Tumor necrosis factor alpha-induced protein 8-like protein 1 (TNFAIP8L1), Homo sapiens

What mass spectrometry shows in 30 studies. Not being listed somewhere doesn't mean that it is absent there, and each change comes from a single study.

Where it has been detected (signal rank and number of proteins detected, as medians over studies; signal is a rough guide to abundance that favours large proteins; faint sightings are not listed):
- sperm | rank 2000 of 6800 (2 studies, 1800 to 2300)
- cardiac endothelial cells | rank 2500 of 8400 (1 study)
- blood outgrowth endothelial cells | rank 2600 of 8300 (1 study)
- endothelial colony forming cells | rank 2900 of 8300 (1 study)
- liver sinusoidal endothelial cells | rank 2800 of 6800 (1 study)
- liver endothelial cells | rank 3400 of 8400 (1 study)
- AGS cells | rank 2900 of 5200 (2 studies, 2800 to 2900)
- hepatocytes | rank 2800 of 4500 (3 studies, 2400 to 3200)
- SK-MEL-28 cells | rank 4700 of 11000 (1 study)
- HUVEC | rank 4200 of 8500 (1 study)
- iPSC-derived endothelial cells | rank 3700 of 6700 (1 study)
- liver | rank 3700 of 6000 (3 studies, 2000 to 3900)
- germinal vesicle oocytes | rank 3700 of 6000 (1 study)
- brain endothelial cells | rank 4600 of 8500 (1 study)
- COR-L24 cells | rank 4700 of 8500 (1 study)
- lung endothelial cells | rank 4800 of 8500 (1 study)
- 2-cell embryo | rank 4200 of 6100 (1 study)
- aortic endothelial cells | rank 5000 of 8600 (1 study)
- kidney endothelial cells | rank 5200 of 8500 (1 study)
- 1321N1 cells | rank 6300 of 11000 (1 study)
- SH-SY5Y cells | rank 5900 of 8400 (1 study)
- Merkel cell carcinoma xenograft tumor (Homo sapiens with Mus musculus) | rank 6800 of 11000 (1 study)
- HCT116 cells | rank 7500 of 11000 (1 study)
- Huh7 cells | rank 7500 of 11000 (1 study)

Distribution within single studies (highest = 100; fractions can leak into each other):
- COG-LL-355h cells 100, NALL-1 cells 92, ALL-PO cells 82, A3 cells 75, down to BE-13 cells 24
- Hep3B cells 100, Huh7 cells 27, SNU-387 cells 22, HepG2 cells 13, down to HuH-1 cells 7

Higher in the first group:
- human iPSC-derived endothelial cells vs human induced pluripotent stem cells; iPSC-derived endothelial cells (day 21) vs undifferentiated iPSCs: 4.9× (n=3)

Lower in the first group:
- human A375 melanoma cells; riboflavin-deficient vs 1 µM riboflavin medium, 144 h: quantified only in riboflavin 144 h (n=5)
- human A549 cells; influenza A virus infection (18 h) vs mock: quantified only in mock (n=3)
- cultured human cells (FamC set); Torin plus ATR inhibitor vs Torin alone: 1.3× (n=4)
- human Huh7 hepatoma cells; 10 mM FAC vs untreated: 1.6× (n=4)
- human Huh7 hepatoma cells; 10 mM FAC with copper vs untreated: 2.3× (n=4)
- proliferative early-passage human IMR90 lung fibroblasts; Inflachromene (5 days) vs untreated: quantified only in untreated (n=3)
- proliferative early-passage human IMR90 lung fibroblasts; serum starvation (0.01% FBS, 1 day) vs complete medium: quantified only in untreated (n=3)
- formalin-fixed paraffin-embedded liver tissue from patients with hepatocellular carcinoma; lymphocyte-rich hepatocellular carcinoma vs adjacent normal tissue: 3.2× (n=13)
- human NCI-H1944 lung adenocarcinoma cells; IFN-γ (24 h) vs no IFN-γ, both with negative control siRNA: 1.4× (n=3)
- human NCI-H1944 lung adenocarcinoma cells; IFN-γ (48 h) vs no IFN-γ, both with negative control siRNA: 1.4× (n=3)
- human SH-SY5Y neuroblastoma cells; differentiation for 10 days vs undifferentiated, wild type: 3.4× (n=3)
- human VL-17A cells (HepG2 derivative overexpressing alcohol dehydrogenase and CYP2E1); 100 mM ethanol for 48 h vs untreated: 1.6× (n=5)

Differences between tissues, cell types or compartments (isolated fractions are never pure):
- laser-microdissected epithelial cells from human fallopian tube lesions and high-grade serous carcinoma; FOXJ1-positive vs FOXJ1-negative epithelium: 3.5× higher (n=25)
- Homo sapiens; hepatic stellate cells vs hepatocytes: quantified only in Hepatocytes (n=3)
- Homo sapiens; HUVECs vs iPSCs: 4.9× higher (n=3)
- human neural stem cells; nucleus vs cytosol: 1.5× lower (n=4)